## PPL1 PsbP-like protein 1, chloroplastic, Arabidopsis thaliana [P82538]

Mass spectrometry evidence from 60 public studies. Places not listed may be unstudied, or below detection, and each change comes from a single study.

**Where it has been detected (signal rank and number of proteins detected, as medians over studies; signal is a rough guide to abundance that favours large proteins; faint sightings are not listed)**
  leaf | #320 of 2300 (16 studies, middle half 240 to 490)
  whole plant | #540 of 4600 (5 studies, 380 to 3200)
  rosette | #580 of 3100 (4 studies, 360 to 900)
  shoot | #670 of 4100 (6 studies, 210 to 1500)
  seedling (Arabidopsis thaliana with Actinacidiphila cocklensis) | #570 of 2400 (1 study)
  seedling (Arabidopsis thaliana with Actinacidiphila bryophytorum) | #660 of 2400 (1 study)
  seedling | #980 of 3800 (16 studies, middle half 570 to 1300)
  seed | #1900 of 7800 (1 study)
  leaf epidermis | #1500 of 3700 (1 study)
  leaf epidermis (Arabidopsis thaliana with Fusarium graminearum) | #1600 of 3600 (1 study)
  phyllosphere (Methylobacterium extorquens with Arabidopsis thaliana) | #1400 of 2200 (1 study)
  dry seed | #1800 of 2800 (1 study)

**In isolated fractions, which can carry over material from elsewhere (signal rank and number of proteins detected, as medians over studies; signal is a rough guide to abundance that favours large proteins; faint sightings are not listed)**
  leaf apoplast, apoplastic fluid | #110 of 1400 (2 studies, 56 to 160)
  chloroplasts | #140 of 2000 (2 studies, 93 to 180)
  shoot, thylakoids | #160 of 2600 (1 study)
  leaf, thylakoid membranes | #110 of 1100 (3 studies, 110 to 240)
  leaf apoplast, apoplastic fluid (Arabidopsis thaliana with Albugo laibachii) | #160 of 2000 (1 study)
  leaf apoplast, apoplastic fluid (Arabidopsis thaliana with Albugo candida) | #190 of 2000 (1 study)
  rosette, apoplast | #150 of 820 (1 study)
  leaf, chloroplasts | #400 of 1400 (1 study)

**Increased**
  whole seedlings of Arabidopsis thaliana Col-0 grown 3 days in the dark | 24 h white light vs 0 h (etiolated) | 4.8× (n=3)
  whole seedlings of Arabidopsis thaliana Col-0 grown 3 days in the dark | 48 h white light vs 0 h (etiolated) | 5.9× (n=3)
  whole seedlings of Arabidopsis thaliana Col-0 grown 3 days in the dark | 72 h white light vs 0 h (etiolated) | 4.3× (n=3)
  whole seedlings of Arabidopsis thaliana Col-0 grown 3 days in the dark | 96 h white light vs 0 h (etiolated) | 5.7× (n=3)

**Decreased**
  seeds of Arabidopsis thaliana accession Col-0 | imbibed (48 h) vs after-ripened seeds, monosomal fraction | 3.7× (n=3)
  seeds of Arabidopsis thaliana accession Col-0 | imbibed (48 h) vs freshly harvested seeds, polysomal fraction | 4.9× (n=3)
  seeds of Arabidopsis thaliana accession Cvi-0 | imbibed (48 h) vs after-ripened seeds, monosomal fraction | 2.4× (n=3)
  seedlings of Arabidopsis thaliana Col-0 | gun1-101 clpc1 double mutant (20 days) vs wild type (11 days) | 4.2× (n=3)
  seedlings of Arabidopsis thaliana Col-0 | 150 mM NaCl for 2 days vs untreated, in Col-0 | 1.6× (n=3)
  rof1 rof2 double mutant Arabidopsis thaliana seedlings vs wild-type Arabidopsis thaliana seedlings | rof1 rof2 double mutant vs wild type, both at 22 °C | 1.9× (n=3)
  6-day-old Arabidopsis thaliana Col-0 seedlings | lincomycin vs untreated, in Col-0 | quantified only in Col-0 control (n=3)
  whole Arabidopsis thaliana plants | var1-1 mutant vs wild type, under cold stress at 12 °C | 71× (n=3)
  shoots of 14-day-old Arabidopsis thaliana seedlings grown on MS Gelzan plates | proUBQ10::sfGFP-MfnG (OMY-producing) vs wild type | 2.1× (n=3)
  Arabidopsis thaliana plants | carbon starvation vs control with carbon, in atg5 knockout | 1.7× (n=4)
  Arabidopsis thaliana plants | carbon starvation vs control with carbon, in atg7 knockout | 1.7× (n=4)
  Arabidopsis thaliana plants | carbon starvation vs control with carbon, in atg8 nine-gene mutant | 1.7× (n=4)